## Integrator complex subunit 2 (INTS2) in Gallus gallus

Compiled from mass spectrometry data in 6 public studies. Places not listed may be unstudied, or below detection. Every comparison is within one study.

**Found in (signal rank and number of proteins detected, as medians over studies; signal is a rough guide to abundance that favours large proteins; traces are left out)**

• brain | #2800 of 6300 (1 study)
• DT40 cells | #2600 of 5100 (2 studies, 2500 to 2600)
• chondrogenic micromass culture | #2800 of 5900 (1 study)
• midbrain | #3500 of 5800 (1 study)

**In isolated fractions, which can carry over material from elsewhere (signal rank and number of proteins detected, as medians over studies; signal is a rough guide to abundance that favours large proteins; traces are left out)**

• DT40 cells, chromatin | #520 of 4200 (1 study)

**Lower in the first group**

• chondrogenic micromass cultures from chicken embryonic limb bud chondroprogenitor cells; day 15 vs day 1 of chondrogenic culture: 3× (n=3)
• chondrogenic micromass cultures from chicken embryonic limb bud chondroprogenitor cells; day 6 vs day 1 of chondrogenic culture: 1.6× (n=3)

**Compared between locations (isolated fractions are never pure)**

• Gallus gallus embryo cells; migrasomes (trypsin) vs cell body: 1.4× lower (n=2)